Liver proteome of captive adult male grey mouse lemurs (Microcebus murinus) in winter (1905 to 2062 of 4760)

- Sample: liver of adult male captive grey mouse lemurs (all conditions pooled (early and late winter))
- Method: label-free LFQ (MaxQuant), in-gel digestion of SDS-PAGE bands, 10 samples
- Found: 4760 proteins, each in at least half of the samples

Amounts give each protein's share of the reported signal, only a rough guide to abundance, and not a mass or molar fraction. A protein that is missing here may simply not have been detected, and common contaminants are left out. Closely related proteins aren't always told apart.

{"rank": 1905, "gene_or_accession": "XP_012610865.1", "name": "methylthioribulose-1-phosphate dehydratase isoform X1", "amount (ppm)": 25, "seen_in": "10/10"}
{"rank": 1906, "gene_or_accession": "XP_012644139.1", "name": "EKC/KEOPS complex subunit TPRKB", "amount (ppm)": 25, "seen_in": "10/10"}
{"rank": 1907, "gene_or_accession": "XP_012612090.1", "name": "glycolipid transfer protein isoform X1", "amount (ppm)": 25, "seen_in": "10/10"}
{"rank": 1908, "gene_or_accession": "XP_012646107.1", "name": "hsp90 co-chaperone Cdc37", "amount (ppm)": 25, "seen_in": "10/10"}
{"rank": 1909, "gene_or_accession": "XP_012628798.1", "name": "chromobox protein homolog 3 isoform X2", "amount (ppm)": 25, "seen_in": "10/10"}
{"rank": 1910, "gene_or_accession": "XP_012638019.1", "name": "trafficking protein particle complex subunit 8 isoform X3", "amount (ppm)": 25, "seen_in": "10/10"}
{"rank": 1911, "gene_or_accession": "XP_012625558.1", "name": "sigma non-opioid intracellular receptor 1", "amount (ppm)": 25, "seen_in": "10/10"}
{"rank": 1912, "gene_or_accession": "XP_020140316.1", "name": "NADH dehydrogenase [ubiquinone] flavoprotein 3, mitochondrial isoform X4", "amount (ppm)": 25, "seen_in": "10/10"}
{"rank": 1913, "gene_or_accession": "XP_012596373.1", "name": "required for meiotic nuclear division protein 1 homolog", "amount (ppm)": 25, "seen_in": "10/10"}
{"rank": 1914, "gene_or_accession": "XP_012593548.1", "name": "3-beta-hydroxysteroid-Delta(8),Delta(7)-isomerase", "amount (ppm)": 25, "seen_in": "10/10"}
{"rank": 1915, "gene_or_accession": "XP_012616519.1", "name": "39S ribosomal protein L44, mitochondrial isoform X1", "amount (ppm)": 25, "seen_in": "10/10"}
{"rank": 1916, "gene_or_accession": "XP_012634336.1", "name": "phosphoribosyl pyrophosphate synthase-associated protein 1 isoform X1", "amount (ppm)": 25, "seen_in": "10/10"}
{"rank": 1917, "gene_or_accession": "XP_012602559.1", "name": "mitochondrial-processing peptidase subunit beta", "amount (ppm)": 25, "seen_in": "10/10"}
{"rank": 1918, "gene_or_accession": "XP_012646971.1", "name": "dnaJ homolog subfamily C member 11", "amount (ppm)": 25, "seen_in": "10/10"}
{"rank": 1919, "gene_or_accession": "XP_012633897.1", "name": "monocarboxylate transporter 1", "amount (ppm)": 25, "seen_in": "10/10"}
{"rank": 1920, "gene_or_accession": "XP_020138847.1", "name": "28S ribosomal protein S25, mitochondrial", "amount (ppm)": 25, "seen_in": "10/10"}
{"rank": 1921, "gene_or_accession": "XP_012613853.1", "name": "AP-1 complex subunit mu-1 isoform X1", "amount (ppm)": 25, "seen_in": "10/10"}
{"rank": 1922, "gene_or_accession": "XP_012593374.1", "name": "dual specificity mitogen-activated protein kinase kinase 3", "amount (ppm)": 25, "seen_in": "10/10"}
{"rank": 1923, "gene_or_accession": "XP_012614731.1", "name": "AP-1 complex subunit sigma-1A isoform X2", "amount (ppm)": 25, "seen_in": "10/10"}
{"rank": 1924, "gene_or_accession": "XP_012611998.1", "name": "5-AMP-activated protein kinase subunit beta-1", "amount (ppm)": 25, "seen_in": "10/10"}
{"rank": 1925, "gene_or_accession": "XP_012621594.1", "name": "dolichol-phosphate mannosyltransferase subunit 1 isoform X1", "amount (ppm)": 25, "seen_in": "10/10"}
{"rank": 1926, "gene_or_accession": "XP_012591679.1", "name": "sorting nexin-12", "amount (ppm)": 25, "seen_in": "10/10"}
{"rank": 1927, "gene_or_accession": "XP_012613483.1", "name": "GTP cyclohydrolase 1 isoform X1", "amount (ppm)": 25, "seen_in": "10/10"}
{"rank": 1928, "gene_or_accession": "XP_012643106.1", "name": "thymopoietin isoform X2", "amount (ppm)": 25, "seen_in": "10/10"}
{"rank": 1929, "gene_or_accession": "XP_012645213.1", "name": "39S ribosomal protein L27, mitochondrial", "amount (ppm)": 25, "seen_in": "10/10"}
{"rank": 1930, "gene_or_accession": "XP_012638298.1", "name": "COMM domain-containing protein 2 isoform X2", "amount (ppm)": 24, "seen_in": "10/10"}
{"rank": 1931, "gene_or_accession": "XP_012627832.1", "name": "NHL repeat-containing protein 2 isoform X4", "amount (ppm)": 24, "seen_in": "10/10"}
{"rank": 1932, "gene_or_accession": "XP_012624124.1", "name": "protein HP-25 homolog 1-like", "amount (ppm)": 24, "seen_in": "10/10"}
{"rank": 1933, "gene_or_accession": "XP_012597175.1", "name": "ADP-ribosylation factor GTPase-activating protein 3", "amount (ppm)": 24, "seen_in": "10/10"}
{"rank": 1934, "gene_or_accession": "XP_012600752.2", "name": "calcium load-activated calcium channel", "amount (ppm)": 24, "seen_in": "10/10"}
{"rank": 1935, "gene_or_accession": "XP_012590932.1", "name": "cytochrome P450 1A1", "amount (ppm)": 24, "seen_in": "10/10"}
{"rank": 1936, "gene_or_accession": "XP_012596153.1", "name": "Golgi SNAP receptor complex member 1 isoform X2", "amount (ppm)": 24, "seen_in": "10/10"}
{"rank": 1937, "gene_or_accession": "XP_012596330.1", "name": "annexin A6 isoform X2", "amount (ppm)": 24, "seen_in": "10/10"}
{"rank": 1938, "gene_or_accession": "XP_012639238.1", "name": "methylmalonic aciduria type A protein, mitochondrial", "amount (ppm)": 24, "seen_in": "10/10"}
{"rank": 1939, "gene_or_accession": "XP_012621692.1", "name": "oligosaccharyltransferase complex subunit OSTC isoform X1", "amount (ppm)": 24, "seen_in": "10/10"}
{"rank": 1940, "gene_or_accession": "XP_012593179.1", "name": "coagulation factor XIII A chain", "amount (ppm)": 24, "seen_in": "10/10"}
{"rank": 1941, "gene_or_accession": "XP_012622872.1", "name": "heterogeneous nuclear ribonucleoprotein H2", "amount (ppm)": 24, "seen_in": "10/10"}
{"rank": 1942, "gene_or_accession": "XP_012625893.1", "name": "probable aminopeptidase NPEPL1", "amount (ppm)": 24, "seen_in": "10/10"}
{"rank": 1943, "gene_or_accession": "XP_012591944.1", "name": "complement component C9", "amount (ppm)": 24, "seen_in": "10/10"}
{"rank": 1944, "gene_or_accession": "XP_012611017.1", "name": "catechol O-methyltransferase domain-containing protein 1 isoform X3", "amount (ppm)": 24, "seen_in": "10/10"}
{"rank": 1945, "gene_or_accession": "XP_012626492.1", "name": "receptor-transporting protein 3", "amount (ppm)": 24, "seen_in": "10/10"}
{"rank": 1946, "gene_or_accession": "XP_012644609.1", "name": "calumenin", "amount (ppm)": 24, "seen_in": "10/10"}
{"rank": 1947, "gene_or_accession": "XP_012635127.2", "name": "PEST proteolytic signal-containing nuclear protein", "amount (ppm)": 24, "seen_in": "10/10"}
{"rank": 1948, "gene_or_accession": "XP_012619684.1", "name": "selenide, water dikinase 2", "amount (ppm)": 24, "seen_in": "10/10"}
{"rank": 1949, "gene_or_accession": "XP_012614062.1", "name": "dual specificity mitogen-activated protein kinase kinase 1", "amount (ppm)": 24, "seen_in": "10/10"}
{"rank": 1950, "gene_or_accession": "XP_012593071.1", "name": "ranBP2-like and GRIP domain-containing protein 4 isoform X2", "amount (ppm)": 24, "seen_in": "10/10"}
{"rank": 1951, "gene_or_accession": "XP_012610560.1", "name": "nucleolar protein 56", "amount (ppm)": 24, "seen_in": "10/10"}
{"rank": 1952, "gene_or_accession": "XP_012632055.1", "name": "ubiquitin fusion degradation protein 1 homolog", "amount (ppm)": 24, "seen_in": "10/10"}
{"rank": 1953, "gene_or_accession": "XP_012636800.1", "name": "phospholysine phosphohistidine inorganic pyrophosphate phosphatase", "amount (ppm)": 24, "seen_in": "10/10"}
{"rank": 1954, "gene_or_accession": "XP_012633917.1", "name": "putative helicase MOV-10 isoform X1", "amount (ppm)": 24, "seen_in": "10/10"}
{"rank": 1955, "gene_or_accession": "XP_020143066.1", "name": "ATP-dependent 6-phosphofructokinase, muscle type isoform X2", "amount (ppm)": 24, "seen_in": "10/10"}
{"rank": 1956, "gene_or_accession": "XP_012641388.1", "name": "immunoglobulin J chain", "amount (ppm)": 24, "seen_in": "10/10"}
{"rank": 1957, "gene_or_accession": "XP_012614364.1", "name": "ataxin-2-like protein isoform X5", "amount (ppm)": 24, "seen_in": "10/10"}
{"rank": 1958, "gene_or_accession": "XP_020138867.1", "name": "cytochrome P450 2B6-like", "amount (ppm)": 24, "seen_in": "9/10"}
{"rank": 1959, "gene_or_accession": "XP_012624166.1", "name": "endothelin-converting enzyme 1 isoform X2", "amount (ppm)": 24, "seen_in": "10/10"}
{"rank": 1960, "gene_or_accession": "XP_012592515.1", "name": "LIM domain only protein 7 isoform X11", "amount (ppm)": 24, "seen_in": "10/10"}
{"rank": 1961, "gene_or_accession": "XP_012618158.1", "name": "probable E3 ubiquitin-protein ligase HERC4 isoform X5", "amount (ppm)": 24, "seen_in": "10/10"}
{"rank": 1962, "gene_or_accession": "XP_012634431.1", "name": "hippocalcin-like protein 1", "amount (ppm)": 24, "seen_in": "10/10"}
{"rank": 1963, "gene_or_accession": "XP_012598644.1", "name": "bifunctional coenzyme A synthase isoform X1", "amount (ppm)": 23, "seen_in": "10/10"}
{"rank": 1964, "gene_or_accession": "XP_012592568.2", "name": "acyl-CoA synthetase family member 3, mitochondrial", "amount (ppm)": 23, "seen_in": "10/10"}
{"rank": 1965, "gene_or_accession": "XP_012631145.1", "name": "ATP-dependent RNA helicase DHX29 isoform X1", "amount (ppm)": 23, "seen_in": "10/10"}
{"rank": 1966, "gene_or_accession": "XP_012631232.1", "name": "leucine-rich repeat-containing protein 47", "amount (ppm)": 23, "seen_in": "10/10"}
{"rank": 1967, "gene_or_accession": "XP_012613776.1", "name": "protein sel-1 homolog 1", "amount (ppm)": 23, "seen_in": "10/10"}
{"rank": 1968, "gene_or_accession": "XP_012642253.2", "name": "glycylpeptide N-tetradecanoyltransferase 1", "amount (ppm)": 23, "seen_in": "10/10"}
{"rank": 1969, "gene_or_accession": "XP_012605315.1", "name": "proteoglycan 3-like", "amount (ppm)": 23, "seen_in": "10/10"}
{"rank": 1970, "gene_or_accession": "XP_012622870.1", "name": "mitochondrial import inner membrane translocase subunit Tim8 A", "amount (ppm)": 23, "seen_in": "10/10"}
{"rank": 1971, "gene_or_accession": "XP_012626132.2", "name": "high mobility group protein B2", "amount (ppm)": 23, "seen_in": "10/10"}
{"rank": 1972, "gene_or_accession": "XP_020143156.1", "name": "SAP domain-containing ribonucleoprotein", "amount (ppm)": 23, "seen_in": "10/10"}
{"rank": 1973, "gene_or_accession": "XP_012642258.1", "name": "COX assembly mitochondrial protein homolog isoform X1", "amount (ppm)": 23, "seen_in": "10/10"}
{"rank": 1974, "gene_or_accession": "XP_012594516.1", "name": "peptidyl-prolyl cis-trans isomerase-like 3", "amount (ppm)": 23, "seen_in": "10/10"}
{"rank": 1975, "gene_or_accession": "XP_020142277.1", "name": "lipoma-preferred partner isoform X3", "amount (ppm)": 23, "seen_in": "10/10"}
{"rank": 1976, "gene_or_accession": "XP_012597221.1", "name": "E3 ubiquitin-protein ligase RBX1", "amount (ppm)": 23, "seen_in": "10/10"}
{"rank": 1977, "gene_or_accession": "XP_020142566.1", "name": "peptidyl-prolyl cis-trans isomerase FKBP5", "amount (ppm)": 23, "seen_in": "10/10"}
{"rank": 1978, "gene_or_accession": "XP_020136709.1", "name": "arachidonate 15-lipoxygenase-like", "amount (ppm)": 23, "seen_in": "10/10"}
{"rank": 1979, "gene_or_accession": "XP_012639105.1", "name": "beta-hexosaminidase subunit beta", "amount (ppm)": 23, "seen_in": "10/10"}
{"rank": 1980, "gene_or_accession": "XP_012628627.1", "name": "protein canopy homolog 3", "amount (ppm)": 23, "seen_in": "10/10"}
{"rank": 1981, "gene_or_accession": "XP_012615076.2", "name": "cation-independent mannose-6-phosphate receptor", "amount (ppm)": 23, "seen_in": "10/10"}
{"rank": 1982, "gene_or_accession": "XP_020138283.1", "name": "CCR4-NOT transcription complex subunit 1 isoform X6", "amount (ppm)": 23, "seen_in": "10/10"}
{"rank": 1983, "gene_or_accession": "XP_012634210.1", "name": "peptidyl-tRNA hydrolase ICT1, mitochondrial isoform X1", "amount (ppm)": 23, "seen_in": "10/10"}
{"rank": 1984, "gene_or_accession": "XP_012606660.2", "name": "saccharopine dehydrogenase-like oxidoreductase", "amount (ppm)": 23, "seen_in": "10/10"}
{"rank": 1985, "gene_or_accession": "XP_012625774.1", "name": "phosphatidylinositide phosphatase SAC1 isoform X1", "amount (ppm)": 23, "seen_in": "10/10"}
{"rank": 1986, "gene_or_accession": "XP_020141971.1", "name": "splicing factor 1 isoform X13", "amount (ppm)": 23, "seen_in": "10/10"}
{"rank": 1987, "gene_or_accession": "XP_012604695.1", "name": "kynurenine--oxoglutarate transaminase 3", "amount (ppm)": 23, "seen_in": "10/10"}
{"rank": 1988, "gene_or_accession": "XP_012638490.1", "name": "aquaporin-9 isoform X1", "amount (ppm)": 23, "seen_in": "10/10"}
{"rank": 1989, "gene_or_accession": "XP_012625440.1", "name": "alpha-centractin", "amount (ppm)": 23, "seen_in": "10/10"}
{"rank": 1990, "gene_or_accession": "XP_012599365.1", "name": "septin-11 isoform X5", "amount (ppm)": 23, "seen_in": "10/10"}
{"rank": 1991, "gene_or_accession": "XP_012590924.1", "name": "mannose-6-phosphate isomerase isoform X2", "amount (ppm)": 23, "seen_in": "10/10"}
{"rank": 1992, "gene_or_accession": "XP_012645279.1", "name": "nucleoside diphosphate kinase A isoform X1", "amount (ppm)": 23, "seen_in": "10/10"}
{"rank": 1993, "gene_or_accession": "XP_012591022.1", "name": "mitochondrial amidoxime-reducing component 1", "amount (ppm)": 23, "seen_in": "10/10"}
{"rank": 1994, "gene_or_accession": "XP_012591326.1", "name": "maturin", "amount (ppm)": 22, "seen_in": "10/10"}
{"rank": 1995, "gene_or_accession": "XP_012631460.1", "name": "uroporphyrinogen decarboxylase isoform X2", "amount (ppm)": 22, "seen_in": "10/10"}
{"rank": 1996, "gene_or_accession": "XP_012605993.1", "name": "26S proteasome non-ATPase regulatory subunit 10 isoform X1", "amount (ppm)": 22, "seen_in": "10/10"}
{"rank": 1997, "gene_or_accession": "XP_012616978.1", "name": "SUMO-activating enzyme subunit 1", "amount (ppm)": 22, "seen_in": "10/10"}
{"rank": 1998, "gene_or_accession": "XP_012621010.1", "name": "cullin-4A", "amount (ppm)": 22, "seen_in": "10/10"}
{"rank": 1999, "gene_or_accession": "XP_020145807.1", "name": "mimitin, mitochondrial", "amount (ppm)": 22, "seen_in": "10/10"}
{"rank": 2000, "gene_or_accession": "XP_012596988.1", "name": "28S ribosomal protein S24, mitochondrial", "amount (ppm)": 22, "seen_in": "10/10"}
{"rank": 2001, "gene_or_accession": "XP_012603024.1", "name": "15 kDa selenoprotein", "amount (ppm)": 22, "seen_in": "10/10"}
{"rank": 2002, "gene_or_accession": "XP_012617712.1", "name": "leukocyte cell-derived chemotaxin-2", "amount (ppm)": 22, "seen_in": "10/10"}
{"rank": 2003, "gene_or_accession": "XP_012597641.1", "name": "general transcription factor II-I isoform X6", "amount (ppm)": 22, "seen_in": "10/10"}
{"rank": 2004, "gene_or_accession": "XP_012593675.1", "name": "translin-associated protein X", "amount (ppm)": 22, "seen_in": "10/10"}
{"rank": 2005, "gene_or_accession": "XP_012626592.1", "name": "cathelicidin antimicrobial peptide", "amount (ppm)": 22, "seen_in": "10/10"}
{"rank": 2006, "gene_or_accession": "XP_012590985.1", "name": "growth arrest-specific protein 2", "amount (ppm)": 22, "seen_in": "10/10"}
{"rank": 2007, "gene_or_accession": "XP_020136015.1", "name": "cell division cycle and apoptosis regulator protein 1", "amount (ppm)": 22, "seen_in": "10/10"}
{"rank": 2008, "gene_or_accession": "XP_012628991.1", "name": "NLR family member X1", "amount (ppm)": 22, "seen_in": "10/10"}
{"rank": 2009, "gene_or_accession": "XP_012592119.1", "name": "dynein light chain Tctex-type 3", "amount (ppm)": 22, "seen_in": "10/10"}
{"rank": 2010, "gene_or_accession": "XP_012612864.1", "name": "nucleoside diphosphate-linked moiety X motif 8", "amount (ppm)": 22, "seen_in": "10/10"}
{"rank": 2011, "gene_or_accession": "XP_012617155.2", "name": "tubulin beta-4A chain", "amount (ppm)": 22, "seen_in": "10/10"}
{"rank": 2012, "gene_or_accession": "XP_020144930.1", "name": "perilipin-2", "amount (ppm)": 22, "seen_in": "10/10"}
{"rank": 2013, "gene_or_accession": "XP_012623902.2", "name": "serpin B9 isoform X1", "amount (ppm)": 22, "seen_in": "10/10"}
{"rank": 2014, "gene_or_accession": "XP_012640206.1", "name": "carbonic anhydrase 5B, mitochondrial isoform X1", "amount (ppm)": 22, "seen_in": "10/10"}
{"rank": 2015, "gene_or_accession": "XP_012599209.1", "name": "heme oxygenase 2", "amount (ppm)": 22, "seen_in": "10/10"}
{"rank": 2016, "gene_or_accession": "XP_012620846.1", "name": "histone-binding protein RBBP4", "amount (ppm)": 22, "seen_in": "10/10"}
{"rank": 2017, "gene_or_accession": "XP_012630520.1", "name": "phospholemman", "amount (ppm)": 22, "seen_in": "10/10"}
{"rank": 2018, "gene_or_accession": "XP_012600199.1", "name": "bisphosphoglycerate mutase", "amount (ppm)": 22, "seen_in": "10/10"}
{"rank": 2019, "gene_or_accession": "XP_012617018.1", "name": "EH domain-containing protein 2", "amount (ppm)": 22, "seen_in": "10/10"}
{"rank": 2020, "gene_or_accession": "XP_012632979.1", "name": "acid sphingomyelinase-like phosphodiesterase 3a", "amount (ppm)": 22, "seen_in": "10/10"}
{"rank": 2021, "gene_or_accession": "XP_012606788.1", "name": "Golgi resident protein GCP60 isoform X2", "amount (ppm)": 22, "seen_in": "10/10"}
{"rank": 2022, "gene_or_accession": "XP_012632056.1", "name": "39S ribosomal protein L40, mitochondrial isoform X1", "amount (ppm)": 22, "seen_in": "10/10"}
{"rank": 2023, "gene_or_accession": "XP_012593256.1", "name": "39S ribosomal protein L28, mitochondrial", "amount (ppm)": 22, "seen_in": "10/10"}
{"rank": 2024, "gene_or_accession": "XP_020137185.1", "name": "regulatory solute carrier protein family 1 member 1", "amount (ppm)": 22, "seen_in": "10/10"}
{"rank": 2025, "gene_or_accession": "XP_020144373.1", "name": "transcription elongation factor A protein 1", "amount (ppm)": 22, "seen_in": "10/10"}
{"rank": 2026, "gene_or_accession": "XP_012616377.1", "name": "cytochrome P450 2K4-like isoform X2", "amount (ppm)": 22, "seen_in": "10/10"}
{"rank": 2027, "gene_or_accession": "XP_012598726.2", "name": "membrane primary amine oxidase isoform X3", "amount (ppm)": 22, "seen_in": "10/10"}
{"rank": 2028, "gene_or_accession": "XP_012611956.1", "name": "heat shock protein beta-8", "amount (ppm)": 22, "seen_in": "10/10"}
{"rank": 2029, "gene_or_accession": "XP_012635268.2", "name": "heterogeneous nuclear ribonucleoprotein K isoform X2", "amount (ppm)": 22, "seen_in": "10/10"}
{"rank": 2030, "gene_or_accession": "XP_012597396.1", "name": "long-chain-fatty-acid--CoA ligase 3", "amount (ppm)": 22, "seen_in": "10/10"}
{"rank": 2031, "gene_or_accession": "XP_020138862.1", "name": "ruvB-like 1", "amount (ppm)": 21, "seen_in": "10/10"}
{"rank": 2032, "gene_or_accession": "XP_012636029.1", "name": "cytochrome c oxidase copper chaperone", "amount (ppm)": 21, "seen_in": "10/10"}
{"rank": 2033, "gene_or_accession": "XP_012632161.1", "name": "mitogen-activated protein kinase 1", "amount (ppm)": 21, "seen_in": "10/10"}
{"rank": 2034, "gene_or_accession": "XP_012634343.1", "name": "(E3-independent) E2 ubiquitin-conjugating enzyme isoform X2", "amount (ppm)": 21, "seen_in": "10/10"}
{"rank": 2035, "gene_or_accession": "XP_012598140.1", "name": "ubiquitin-fold modifier 1", "amount (ppm)": 21, "seen_in": "10/10"}
{"rank": 2036, "gene_or_accession": "XP_012599713.1", "name": "starch-binding domain-containing protein 1", "amount (ppm)": 21, "seen_in": "10/10"}
{"rank": 2037, "gene_or_accession": "XP_012631522.1", "name": "cytochrome b-c1 complex subunit 6, mitochondrial isoform X1", "amount (ppm)": 21, "seen_in": "10/10"}
{"rank": 2038, "gene_or_accession": "XP_012643774.1", "name": "serine/threonine-protein phosphatase PP1-beta catalytic subunit", "amount (ppm)": 21, "seen_in": "10/10"}
{"rank": 2039, "gene_or_accession": "XP_012634030.1", "name": "putative transferase CAF17, mitochondrial isoform X1", "amount (ppm)": 21, "seen_in": "10/10"}
{"rank": 2040, "gene_or_accession": "XP_012642717.1", "name": "Golgi membrane protein 1 isoform X3", "amount (ppm)": 21, "seen_in": "10/10"}
{"rank": 2041, "gene_or_accession": "XP_012610448.1", "name": "regulation of nuclear pre-mRNA domain-containing protein 1B isoform X1", "amount (ppm)": 21, "seen_in": "10/10"}
{"rank": 2042, "gene_or_accession": "XP_012598336.1", "name": "ER membrane protein complex subunit 7", "amount (ppm)": 21, "seen_in": "10/10"}
{"rank": 2043, "gene_or_accession": "XP_012640438.1", "name": "trafficking protein particle complex subunit 11", "amount (ppm)": 21, "seen_in": "10/10"}
{"rank": 2044, "gene_or_accession": "XP_012631607.1", "name": "sex hormone-binding globulin isoform X1", "amount (ppm)": 21, "seen_in": "10/10"}
{"rank": 2045, "gene_or_accession": "XP_012608457.2", "name": "nudC domain-containing protein 2", "amount (ppm)": 21, "seen_in": "10/10"}
{"rank": 2046, "gene_or_accession": "XP_012646831.1", "name": "estradiol 17-beta-dehydrogenase 8", "amount (ppm)": 21, "seen_in": "10/10"}
{"rank": 2047, "gene_or_accession": "XP_012645663.1", "name": "pyridoxal-dependent decarboxylase domain-containing protein 1 isoform X2", "amount (ppm)": 21, "seen_in": "10/10"}
{"rank": 2048, "gene_or_accession": "XP_012624713.1", "name": "leucine-rich alpha-2-glycoprotein isoform X2", "amount (ppm)": 21, "seen_in": "10/10"}
{"rank": 2049, "gene_or_accession": "XP_012646861.1", "name": "TAR DNA-binding protein 43", "amount (ppm)": 21, "seen_in": "10/10"}
{"rank": 2050, "gene_or_accession": "XP_012596425.1", "name": "39S ribosomal protein L32, mitochondrial", "amount (ppm)": 21, "seen_in": "10/10"}
{"rank": 2051, "gene_or_accession": "XP_012637878.1", "name": "ras-related protein Rap-1b", "amount (ppm)": 21, "seen_in": "10/10"}
{"rank": 2052, "gene_or_accession": "XP_012593553.1", "name": "mitochondrial import inner membrane translocase subunit Tim17-B isoform X1", "amount (ppm)": 21, "seen_in": "10/10"}
{"rank": 2053, "gene_or_accession": "XP_012628545.1", "name": "exportin-5", "amount (ppm)": 21, "seen_in": "10/10"}
{"rank": 2054, "gene_or_accession": "XP_020139634.1", "name": "DAZ-associated protein 1 isoform X6", "amount (ppm)": 21, "seen_in": "10/10"}
{"rank": 2055, "gene_or_accession": "XP_012623894.1", "name": "serpin B6 isoform X2", "amount (ppm)": 21, "seen_in": "10/10"}
{"rank": 2056, "gene_or_accession": "XP_012622045.1", "name": "erythrocyte membrane protein band 4.2", "amount (ppm)": 21, "seen_in": "10/10"}
{"rank": 2057, "gene_or_accession": "XP_012612577.1", "name": "collagen alpha-2(I) chain", "amount (ppm)": 21, "seen_in": "10/10"}
{"rank": 2058, "gene_or_accession": "XP_012644066.1", "name": "39S ribosomal protein L53, mitochondrial", "amount (ppm)": 21, "seen_in": "10/10"}
{"rank": 2059, "gene_or_accession": "XP_020138758.1", "name": "26S proteasome non-ATPase regulatory subunit 9", "amount (ppm)": 21, "seen_in": "10/10"}
{"rank": 2060, "gene_or_accession": "XP_012599899.1", "name": "ADP-ribosylation factor-like protein 8A", "amount (ppm)": 21, "seen_in": "10/10"}
{"rank": 2061, "gene_or_accession": "XP_012597994.1", "name": "V-type proton ATPase subunit d 1", "amount (ppm)": 21, "seen_in": "10/10"}
{"rank": 2062, "gene_or_accession": "XP_012642605.1", "name": "ras-related C3 botulinum toxin substrate 2 isoform X1", "amount (ppm)": 21, "seen_in": "10/10"}